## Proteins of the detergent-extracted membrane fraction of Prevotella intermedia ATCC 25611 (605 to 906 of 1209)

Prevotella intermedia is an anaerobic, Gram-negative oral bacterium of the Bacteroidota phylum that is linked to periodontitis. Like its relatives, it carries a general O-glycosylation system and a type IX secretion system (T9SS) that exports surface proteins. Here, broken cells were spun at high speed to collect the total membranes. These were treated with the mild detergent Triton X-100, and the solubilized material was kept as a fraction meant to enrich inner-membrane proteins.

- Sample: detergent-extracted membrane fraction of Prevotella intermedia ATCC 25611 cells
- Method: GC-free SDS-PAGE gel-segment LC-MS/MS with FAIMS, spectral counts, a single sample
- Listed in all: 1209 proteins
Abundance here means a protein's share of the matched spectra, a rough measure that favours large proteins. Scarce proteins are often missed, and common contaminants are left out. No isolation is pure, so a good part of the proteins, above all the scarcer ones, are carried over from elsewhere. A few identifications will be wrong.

rank	gene name	accession	description	share (%)
605	PIOMA14_I_0061	A0A0S3UGH3	Uncharacterized protein	0.028
606	hisS	A0A2A6EGK2	Histidine--tRNA ligase	0.028
607	CTM53_06640	A0AAJ3RTL4	Siderophore-interacting protein	0.028
608	CTM50_00530	A0A2D3N8E7	Serine--tRNA ligase	0.028
609	CTM58_05205	A0A2M8TUB7	T9SS C-terminal target domain-containing protein	0.028
610	PIOMA14_I_0360	A0A0S3UH70	Phosphatidylinositol-4-phosphate 5-kinase	0.028
611	gmd	A0AAJ3RIH4	GDP-mannose 4,6-dehydratase	0.028
612	CTI18_10075	A0A2G8I6Y7	KAP NTPase domain-containing protein	0.028
613	CTI18_05545	A0A2G8IBM1	TonB-dependent receptor	0.028
614	CTM59_00365	A0A2M8TL17	Glycosyltransferase family 2 protein	0.028
615	CTM46_08025	A0A2D3LL77	Pyridoxal phosphate homeostasis protein	0.028
616	PIOMA14_I_0592	A0A0S3UHV1	DUF6383 domain-containing protein	0.028
617	CUB97_09340	A0A2M8MB08	Uncharacterized protein	0.026
618	pyrE	A0A2A6EPN0	Orotate phosphoribosyltransferase	0.026
619	CTI18_04180	A0A2G8IAQ3	Glycerol acyltransferase	0.026
620	PI172_0433	A0AAD1BHE4	Cell division protein FtsL	0.026
621	CTI18_00555	A0A2G8I8T2	Lipocalin-like domain-containing protein	0.026
622	CUC04_07400	A0A2G9IHK5	CARDB domain-containing protein	0.026
623	CTM46_05950	A0A2D3LM81	50S ribosomal protein L7/L12	0.026
624	gcvH	A0A0H5B6Z5	Glycine cleavage system H protein	0.026
625	ddl	A0A2D3LIL5	D-alanine--D-alanine ligase	0.026
626	CTI18_12150	A0A2G8I7Z5	Xylanase	0.026
627	CUC04_10420	A0A2G9IDD7	ATPase	0.026
628	CTM58_09730	A0A2M8TWJ7	Lipoprotein	0.026
629	PI172_2146	A0AAD1F828	Outer membrane protein beta-barrel domain-containing protein	0.026
630	pheS	A0A2D3LA89	Phenylalanine--tRNA ligase alpha subunit	0.026
631	CTM46_10775	A0A2D3LN30	DNA-binding protein	0.026
632	CUB97_09730	A0A2M8M397	Acyl dehydratase	0.024
633	pyrF	A0A2M8TM10	Orotidine 5'-phosphate decarboxylase	0.024
634	CTI18_11985	A0A2G8I7Y4	GLPGLI family protein	0.024
635	CTI16_09705	A0AAJ3VB29	Peptidase C10 family protein	0.024
636	CTM46_10455	A0A2D3LMW3	S9 family peptidase	0.024
637	PIOMA14_I_1773	A0A0S3UL90	Pullulanase	0.024
638	CUC04_02110	A0A0S3UHZ2	mannose-1-phosphate guanylyltransferase	0.024
639	lysS	A0A246EX50	Lysine--tRNA ligase	0.024
640	CTM46_01570	A0A2D3LI54	Glutathione peroxidase	0.024
641	CTM50_11060	A0A2D3NDM0	Peptidase M6	0.024
642	D2S45_08595	A0A3R7VW33	Leucine-rich repeat domain-containing protein	0.024
643	CLI71_06550	A0A2A6EF23	4-alpha-glucanotransferase	0.024
644	CTM53_05410	A0AAJ3RTX4	Putative auto-transporter adhesin head GIN domain-containing protein	0.024
645	CTM62_01165	A0A2D3L4G8	Glycosyltransferase family 1 protein	0.024
646	CLI71_06195	A0A0T7ANQ9	Ferritin	0.024
647	dut	A0A0S3UJI4	Deoxyuridine 5'-triphosphate nucleotidohydrolase	0.024
648	PI172_0902	A0AAD1F6W9	Prolyl oligopeptidase family protein	0.024
649	PIOMA14_I_1907	A0A0T7AN58	EamA domain-containing protein	0.024
650	PIOMA14_I_0751	A0A0S3UII4	Alpha-amylase	0.024
651	CTM58_08765	A0A2M8TW19	T9SS C-terminal target domain-containing protein	0.024
652	dxr	A0A2M8M9X3	1-deoxy-D-xylulose 5-phosphate reductoisomerase	0.024
653	clpP	A0A2M8M9X5	ATP-dependent Clp protease proteolytic subunit	0.024
654	prlT	A0A0H5B4H1	Large ribosomal subunit protein bL20	0.024
655	pyrH	A0A0H5B072	Uridylate kinase	0.024
656	CUC04_00795	A0A2G9IES8	Kinase	0.023
657	CUC04_02315	A0A2G9IFI9	WG repeat-containing protein	0.023
658	CUB97_09210	A0A2M8MBE9	Haloacid dehalogenase	0.023
659	PI172_2441	A0AAD1BK91	Membrane protein YeiH	0.023
660	CUB97_07090	A0A2M8MBD6	Cell envelope biogenesis protein OmpA	0.023
661	CTM46_05545	A0A246EU86	Uncharacterized protein	0.023
662	CTM62_08825	A0A2D3L8D7	DUF3078 domain-containing protein	0.023
663	CTI18_00145	A0A2G8I8Q7	Peptidase M16	0.023
664	dapA	A0A2M8M7C7	4-hydroxy-tetrahydrodipicolinate synthase	0.023
665	mtgA	A0AAD1BK88	Biosynthetic peptidoglycan transglycosylase	0.023
666	CUB97_10460	A0A2M8M3J6	Dipeptidyl carboxypeptidase II	0.023
667	D2S45_12480	A0A3R7XJJ7	PAP2 family protein	0.023
668	purC	A0A2G9IFH8	Phosphoribosylaminoimidazole-succinocarboxamide synthase	0.023
669	CTM58_04850	A0A2M8TU74	peptidylprolyl isomerase	0.023
670	CUB97_05070	A0A2M8M8X9	AhpC/TSA family antioxidant	0.023
671	CLI71_09405	A0A2A6EDV7	Peptidase	0.023
672	CTM50_08635	A0A2D3NDQ8	Por secretion system protein	0.023
673	CTM46_07155	A0A2D3LM95	Endonuclease	0.023
674	CUB97_08035	A0A2D3M5N9	PorT family protein	0.023
675	CTM53_11630	A0AAJ3VD52	Polysaccharide biosynthesis protein	0.021
676	CTM58_13420	A0A2M8TQ02	TetR/AcrR family transcriptional regulator	0.021
677	PI172_1294	A0AAD1F7F3	Lyzozyme M1	0.021
678	CTM58_04835	A0A2M8TU44	DUF1232 domain-containing protein	0.021
679	CUB97_04435	A0A2M8M8P1	DUF2059 domain-containing protein	0.021
680	CTI18_02410	A0A2G8IA08	CDP-glycerol glycerophosphotransferase	0.021
681	A0A2D3ND98	A0A2D3ND98	Tryptophan--tRNA ligase	0.021
682	CTM59_02330	A0A2M8TM33	Lipoprotein	0.021
683	CLI71_05100	A0A0H5B3G7	DUF3127 domain-containing protein	0.021
684	CTI18_02525	A0A2G8IDH4	TonB-dependent receptor	0.021
685	CTI18_01050	A0A2G8I922	Outer membrane protein beta-barrel domain-containing protein	0.021
686	CTI16_10750	A0A0H5BA52	Probable initiator RepB protein	0.021
687	ribBA	A0A2A6EET6	Riboflavin biosynthesis protein RibBA	0.021
688	CUC04_01190	A0A2G9IEG2	Uncharacterized protein	0.021
689	CLI71_06125	A0A2A6EG76	Serine/threonine protein phosphatase	0.021
690	dacA	A0A2D3LIN1	Diadenylate cyclase	0.021
691	PIOMA14_II_0717	A0A0T7AQ13	FMN-binding domain-containing protein	0.021
692	CTM53_11385	A0AAJ3RQI5	DUF4412 domain-containing protein	0.021
693	CTM50_05755	A0A2D3NB33	TonB-dependent receptor	0.021
694	ftsA	A0A425VRG9	Cell division protein FtsA	0.021
695	guaA	A0A3R8I7V1	GMP synthase [glutamine-hydrolyzing]	0.021
696	fbp	A0A2A6EH94	Fructose-1,6-bisphosphatase class 3	0.021
697	CTI16_03125	A0AAJ3RJR5	Outer membrane protein beta-barrel domain-containing protein	0.021
698	CTM50_11495	A0A2D3NDS9	DNA polymerase III subunit delta	0.021
699	CTM46_03785	A0A2D3LJB4	DedA family protein	0.021
700	CTM46_04200	A0A2D3LJK6	Uncharacterized protein	0.021
701	asnS	A0A2M8TUD0	Asparagine--tRNA ligase	0.021
702	grpE	A0A2A6EHG5	Protein GrpE	0.021
703	D2S45_09920	A0A425VMA6	Uncharacterized protein	0.021
704	CUC04_04290	A0A2G9IG05	DUF4251 domain-containing protein	0.021
705	secE	A0A0H5B2U9	Protein translocase subunit SecE	0.021
706	CLI71_10700	A0A2A6ECW1	Uncharacterized protein	0.021
707	CTM53_08395	A0AAJ3RUP8	Peptidase M6	0.021
708	PIOMA14_I_1255	A0A0S3UJU1	Sulfatase	0.021
709	CUC04_10385	A0A2G9ID99	Phosphatidic acid phosphatase type 2/haloperoxidase domain-containing protein	0.019
710	CTM46_01195	A0A2D3LI20	Exo-alpha-sialidase	0.019
711	clpX	A0A2D3NBE7	ATP-dependent Clp protease ATP-binding subunit ClpX	0.019
712	CUC04_04600	A0A2G9IG29	OmpA-like domain-containing protein	0.019
713	CTM58_01080	A0A2M8TS99	TonB-dependent receptor	0.019
714	PI172_1502	A0AAD1F7I0	Vitamin B12 ABC transporter, permease component BtuC	0.019
715	CTM59_10700	A0A2M8TIG3	Fibronectin type-III domain-containing protein	0.019
716	pssA	A0A2M8TS56	CDP-diacylglycerol--serine O-phosphatidyltransferase	0.019
717	valS	A0A2D3L411	Valine--tRNA ligase	0.019
718	atpF	A0A0S3UGQ7	ATP synthase subunit b	0.019
719	nuoB	A0A2D3LNA7	NADH-quinone oxidoreductase subunit B	0.019
720	CTM58_10090	A0A2M8TQA7	DUF421 domain-containing protein	0.019
721	CUB97_07230	A0A2M8MA22	DUF5683 domain-containing protein	0.019
722	CTI18_07995	A0A2G8ICV1	RNA polymerase sigma factor	0.019
723	CTI18_02240	A0A2G8I9M5	AP endonuclease	0.019
724	CTI18_12820	A0A2G8I8C7	Uncharacterized protein	0.019
725	CUC04_08070	A0A2G9IHV6	Fibronectin type-III domain-containing protein	0.019
726	CTM46_08200	A0A2D3LLJ3	DUF4876 domain-containing protein	0.019
727	CUC04_06995	A0A2G9IHT3	Uncharacterized protein	0.019
728	CTM62_03555	A0A2D3L5P7	Pseudouridine synthase	0.019
729	D2S45_09935	A0A3R8G518	Uncharacterized protein	0.019
730	CTM50_06865	A0A2D3NBQ3	histidine kinase	0.019
731	asd	A0AAD1BHK0	Aspartate-semialdehyde dehydrogenase	0.019
732	CTM62_04560	A0A2D3L6A0	cysteine-S-conjugate beta-lyase	0.019
733	PIOMA14_II_0402	A0A0S3UN90	Heme-binding protein HmuY	0.019
734	CTM53_06380	A0AAJ3RU51	MFS transporter	0.019
735	CUB97_05920	A0A2M8M9C2	Peptidase	0.019
736	CUC04_08865	A0A2G9ICJ7	Diguanylate cyclase	0.018
737	PIOMA14_I_0262	A0A0S3UGZ9	Phosphoribosylformylglycinamidine cyclo-ligase	0.018
738	mutS2	A0A2D3NB11	Endonuclease MutS2	0.018
739	CTM46_07785	A0A2D3LLF1	Peptidase M3	0.018
740	lspA	A0A2A6ELP2	Lipoprotein signal peptidase	0.018
741	CLI71_04075	A0A0H5B1S5	Probable integral membrane protein	0.018
742	CTM59_02685	A0A2M8TM88	Outer membrane protein beta-barrel domain-containing protein	0.018
743	atpH	A0AAD1F784	ATP synthase subunit delta	0.018
744	CTM46_03120	A0A2D3LJ18	Penicillin-binding protein	0.018
745	CTM46_06590	A0A0S3UHX2	Lrp/AsnC family transcriptional regulator	0.018
746	CTM46_07720	A0A2D3LL52	Carbamoyl phosphate synthase large subunit	0.018
747	D2S45_05170	A0A425VQ11	DUF4421 domain-containing protein	0.018
748	nqrC	A0A2M8TJL9	Na(+)-translocating NADH-quinone reductase subunit C	0.018
749	CTM46_02930	A0A2D3LIU5	Uncharacterized protein	0.018
750	CLI71_09410	A0A2A6EE21	Hemin-binding protein	0.018
751	CTI18_01350	A0A2G8I972	Hemin-binding protein	0.018
752	CTM50_02565	A0A2D3N9D9	Uncharacterized protein	0.018
753	CLI71_05070	A0A2A6EGD7	Serine protease	0.018
754	D2S45_06800	A0A3R8HPD0	Mechanosensitive ion channel protein	0.018
755	CTI16_12265	A0AAJ3RGP3	DUF3108 domain-containing protein	0.018
756	CTM59_01955	A0A2M8TLU9	Fimbrillin family protein	0.018
757	CUB97_08840	A0A2M8MAW2	DUF3256 domain-containing protein	0.018
758	CTM50_01015	A0A2D3N8M2	MFS transporter	0.018
759	CTM50_02930	A0A2D3N9K0	Uncharacterized protein	0.018
760	PI172_2363	A0AAD1BLZ2	Uncharacterized protein	0.018
761	CTM46_10125	A0A2D3LMV1	CinA family protein	0.018
762	CTM46_03570	A0A1P8JMI8	Lipopolysaccharide cholinephosphotransferase	0.018
763	PIOMA14_I_1780	A0A0S3ULH4	Fructan beta-(2,6)-fructosidase	0.018
764	PIOMA14_I_0270	A0A0S3UH12	DNA 3'-5' helicase	0.018
765	CLI71_04415	A0A1P8JJ08	Outer membrane protein H	0.018
766	CTI18_02735	A0A246EW55	Polyketide cyclase	0.018
767	CTM59_02145	A0A2D3M6H5	Uncharacterized protein	0.018
768	D2S45_04135	A0A425VQ89	Peptidase	0.018
769	purE	A0A0H5B1V4	N5-carboxyaminoimidazole ribonucleotide mutase	0.018
770	CTM62_04320	A0A2D3L606	Secretion protein	0.018
771	lpxC	A0A2D3LKJ1	UDP-3-O-acyl-N-acetylglucosamine deacetylase	0.018
772	CTI18_12770	A0A2G8I876	Hemolysin secretion protein D	0.018
773	lptC	A0A3R8G8H4	LPS export ABC transporter periplasmic protein LptC	0.018
774	folD	A0AAD1BI38	Bifunctional protein FolD	0.018
775	CTM59_06610	A0A2M8TP71	TonB-dependent receptor	0.018
776	CLI71_04055	A0A0H5BJ03	Peptidyl-prolyl cis-trans isomerase	0.018
777	rpsH	A0A0S3UJH9	Small ribosomal subunit protein uS8	0.018
778	CTM46_01510	A0A2D3LI16	Uncharacterized protein	0.018
779	CTM46_10540	A0A2D3LMY7	Peptidoglycan hydrolase	0.018
780	D2S45_07920	A0A424Z7L3	Chloride channel protein	0.018
781	CTM59_00185	A0A2M8TKY7	Gliding motility protein GldH	0.018
782	CLI71_05850	A0A2A6EFQ7	Fibronectin type-III domain-containing protein	0.018
783	CUB97_01645	A0A2M8M7A8	3-methyl-2-oxobutanoate dehydrogenase subunit VorB	0.016
784	CTM46_03445	A0A2D3LJ49	SIR2 family protein	0.016
785	rplF	A0A2D3LHK0	Large ribosomal subunit protein uL6	0.016
786	CTM59_03295	A0A2M8TPN1	Alpha-2-macroglobulin	0.016
787	xth	A0A2A6ENS1	Exodeoxyribonuclease III	0.016
788	CTI16_00775	A0AAJ3RH45	Hemolysin	0.016
789	rplV	A0A2M8M883	Large ribosomal subunit protein uL22	0.016
790	CUB97_09260	A0A2M8MB32	TerD domain-containing protein	0.016
791	CTM62_11420	A0A2D3L9Y1	Outer membrane protein beta-barrel domain-containing protein	0.016
792	CTM59_11410	A0A2M8TIR9	Uncharacterized protein	0.016
793	PIOMA14_I_1292	A0A0S3UJZ3	Arylsulfatase	0.016
794	CUB97_07345	A0A2M8MA44	Alanine racemase	0.016
795	CTM62_01605	A0A2D3LTA3	YjgP/YjgQ family permease	0.016
796	CTM50_09145	A0A2D3NCU8	Aspartate aminotransferase	0.016
797	CUC04_06705	A0A2G9IH71	Fe-S metabolism protein SufE	0.016
798	CTM46_04345	A0A2D3LJF3	MFS transporter	0.016
799	CTM46_04900	A0A2D3LJZ4	NADPH-dependent oxidoreductase	0.016
800	CLI71_10310	A0A2A6EDW4	GH3 auxin-responsive promoter family protein	0.016
801	frr	A0A0H5B560	Ribosome-recycling factor	0.016
802	CTM46_03950	A0A2D3LJ81	Uncharacterized protein	0.016
803	CTM50_10640	A0A246EWT4	Uncharacterized protein	0.016
804	infA	A0A0H5B2R5	Translation initiation factor IF-1	0.016
805	CTM46_04510	A0A2D3LJQ5	Uncharacterized protein	0.016
806	CTM59_02240	A0A2M8TM09	Agmatine deiminase family protein	0.016
807	CTM58_10125	A0A2M8TQ90	Bacterial surface antigen (D15) domain-containing protein	0.016
808	menG	A0A2M8TM11	Demethylmenaquinone methyltransferase	0.016
809	CTM58_08690	A0A2M8TW58	Outer membrane protein beta-barrel domain-containing protein	0.016
810	CTM58_08810	A0A2M8TWB3	Peptidase S41	0.016
811	PI172_0011	A0AAD1BFF8	TolA protein	0.016
812	serB	A0A2A6EDS6	Phosphoserine phosphatase	0.016
813	CTM62_07015	A0A2D3L7D2	YicC family protein	0.016
814	CTM53_04015	A0AAJ3RS04	MFS transporter	0.016
815	CTI16_05270	A0AAJ3RJK9	Xanthan lyase	0.016
816	rplC	A0A2D3LHK7	Large ribosomal subunit protein uL3	0.016
817	CTM62_01655	A0A2D3L4Q1	SAM-dependent methyltransferase	0.015
818	CLI71_08670	A0A0H5B3P9	DNA-binding protein HU	0.015
819	PIOMA14_II_0410	A0A0S3UN99	Peptidase	0.015
820	CTM62_01700	A0A2D3L4T4	Peptidase	0.015
821	CTI16_07340	A0AAJ3RKY8	Peptidase M24	0.015
822	PI172_0791	A0AAD1BH10	SPOR domain-containing protein	0.015
823	CTM58_08295	A0A2M8TVV6	CPBP family intramembrane metalloprotease	0.015
824	CTM62_08660	A0A2D3L890	Cell division protein ZapA	0.015
825	CTI18_09370	A0A2G8IDA7	UDP-glucose 6-dehydrogenase	0.015
826	PIOMA14_II_0639	A0A0T7APU9	Lipid A 3-O-deacylase	0.015
827	CTM62_07760	A0A2D3L7V5	TIGR00374 family protein	0.015
828	CUB97_05425	A0A2M8M943	Acetyltransferase	0.015
829	CTI16_12250	A0AAJ3V8P0	DUF3108 domain-containing protein	0.015
830	tilS	A0A0T7APX5	tRNA(Ile)-lysidine synthase	0.015
831	CTM62_01670	A0A2D3L4S1	Transcriptional regulator	0.015
832	D2S45_03950	A0A3R8G7H7	Lipoprotein	0.015
833	CTM46_05185	A0A2D3LK22	Aldose epimerase	0.015
834	raiA	A0A2M8M8A0	Ribosomal subunit interface protein	0.015
835	rplK	A0A2M8TIS9	Large ribosomal subunit protein uL11	0.015
836	CLI71_01720	A0A2A6EGY4	Clostripain family protein	0.015
837	rbfA	A0A2A6EHU8	Ribosome-binding factor A	0.015
838	CUC04_06615	A0A2G9IIA2	D-alanyl-D-alanine dipeptidase	0.015
839	cdd	A0A2D3L7E4	Cytidine deaminase	0.015
840	CUC04_03680	A0A2G9IFM2	DUF1566 domain-containing protein	0.015
841	PIOMA14_I_0681	A0A0S3UI45	Uncharacterized protein	0.015
842	CTI18_03065	A0A0S3UKA2	DUF4254 domain-containing protein	0.015
843	CTM58_02850	A0A2M8TT64	RNA-binding transcriptional accessory protein	0.015
844	CTM50_02635	A0A2D3N9H1	Rubrerythrin	0.015
845	CUB97_07680	A0A2M8MA85	Leucine-rich repeat domain-containing protein	0.015
846	CLI71_08375	A0A0H5B0K2	Crp/Fnr family transcriptional regulator	0.015
847	PIOMA14_I_0386	A0A0S3UHT8	L-threonylcarbamoyladenylate synthase	0.015
848	CTM46_10515	A0A2D3LMY4	3-methylaspartate ammonia-lyase	0.015
849	CTM53_00970	A0A246EVY3	Rhodanese-like domain-containing protein	0.015
850	CTM46_02600	A0A1P8JIE0	DUF4252 domain-containing protein	0.015
851	rplL	A0A0S3UJD0	Large ribosomal subunit protein bL12	0.015
852	CTI18_00480	A0A2G9IE67	Hsp20/alpha crystallin family protein	0.015
853	CTM53_01895	A0AAJ3VDJ3	MFS transporter	0.015
854	CTM50_11735	A0A2D3NG05	Alpha-amylase	0.015
855	CTM46_04205	A0A2D3LJD1	Uncharacterized protein	0.015
856	CUB97_01695	A0A2M8M7B8	Uncharacterized protein	0.015
857	CUB97_09265	A0A2M8MAZ9	TerD domain-containing protein	0.015
858	D2S45_08460	A0A424Z771	P-type Zn(2+) transporter	0.015
859	PI172_1211	A0AAD1BHZ3	Nitroreductase family protein	0.015
860	CTI16_04925	A0AAJ3V9S1	Riboflavin synthase	0.015
861	CTM50_12105	A0A2D3NFE1	DUF4230 domain-containing protein	0.015
862	CTM46_05090	A0A2D3LJU1	Multidrug export protein MepA	0.013
863	CUB97_08940	A0A2M8MAU6	Polysaccharide biosynthesis protein	0.013
864	CTI16_04635	A0AAJ3RJR8	Porin	0.013
865	D2S45_01195	A0A3R7VXC6	Uncharacterized protein	0.013
866	fabH	A0AAD1BJ82	Beta-ketoacyl-[acyl-carrier-protein] synthase III	0.013
867	CLI71_08995	A0A0H5B938	RNA polymerase sigma factor RpoD	0.013
868	CLI71_08310	A0A0S3UGK5	Helix-turn-helix transcriptional regulator	0.013
869	PIOMA14_I_0539	A0A0S3UI20	Probable glycosyltransferase family 4	0.013
870	CTI16_03545	A0AAJ3RKJ5	50S ribosomal protein L7/L12	0.013
871	rnr	A0A2D3NCF8	Ribonuclease R	0.013
872	CTM46_03945	A0A2D3LJF9	ABC transporter ATP-binding protein	0.013
873	CLI71_02235	A0A2A6EHJ7	Uncharacterized protein	0.013
874	efp	A0A2A6EID5	Elongation factor P	0.013
875	CTM53_01680	A0AAJ3RR59	AraC family transcriptional regulator	0.013
876	PIOMA14_I_0669	A0A0S3UI21	2-oxoglutarate oxidoreductase beta subunit	0.013
877	CUB97_07760	A0A2M8MA99	Biotin--[acetyl-CoA-carboxylase] ligase	0.013
878	CTM58_09815	A0A2M8TWQ5	Chromosome partitioning protein ParA	0.013
879	CTM53_11045	A0AAJ3RRA0	Peptidase	0.013
880	CTI16_05535	A0A0S3UI49	asparaginase	0.013
881	CLI71_11360	A0A0H5BA07	Deoxyadenosine kinase	0.013
882	tsaD	A0A2D3N9P9	tRNA N6-adenosine threonylcarbamoyltransferase	0.013
883	PIOMA14_I_0673	A0A0S3UI35	transketolase	0.013
884	CTM53_01645	A0AAJ3RTV9	Glucokinase	0.013
885	sprA	A0A2D3NDL3	Cell surface protein SprA	0.013
886	CTI16_05770	A0AAJ3RKW2	Trypsin	0.013
887	CTM62_04640	A0A2D3L6K3	Leucine rich repeat protein	0.013
888	CTI18_00075	A0A2G8I8N5	TonB-dependent receptor	0.013
889	PI172_0345	A0AAD1F6E0	Pyrogenic exotoxin B	0.013
890	porV	A0A0S3UL76	Por secretion system protein porV	0.013
891	CLI71_09520	A0A2A6ECQ6	RagB/SusD family nutrient uptake outer membrane protein	0.013
892	PIOMA14_I_0362	A0A0S3UHE0	Uncharacterized protein	0.013
893	CTI16_01865	A0AAJ3RHG1	50S ribosomal protein L7/L12	0.013
894	ackA	A0A2D3L676	Acetate kinase	0.013
895	CTM53_02350	A0AAJ3RRC2	Uncharacterized protein	0.013
896	rplB	A0A0S3UJG9	Large ribosomal subunit protein uL2	0.013
897	CTM50_06395	A0A2D3NBB3	Sodium:proton antiporter	0.013
898	CTM59_01100	A0A2M8TLF3	Type II pantothenate kinase	0.013
899	groES	A0A0H5B0Y2	Co-chaperonin GroES	0.013
900	PI172_1583	A0AAD1BKB4	Uncharacterized protein	0.013
901	CTM50_08740	A0A2D3NEJ1	NAD-dependent dehydratase	0.013
902	CTM46_08745	A0A2D3LLP7	5-aminoimidazole-4-carboxamide ribonucleotide formyltransferase	0.013
903	porU	A0A0S3ULH3	Por secretion system protein porU	0.011
904	D2S45_12490	A0A3R8I5K5	Signal peptidase I	0.011
905	CUB97_05105	A0A2M8M8Z7	SbsA Ig-like domain-containing protein	0.011
906	CTM53_09020	A0AAJ3RP57	Serine protease	0.011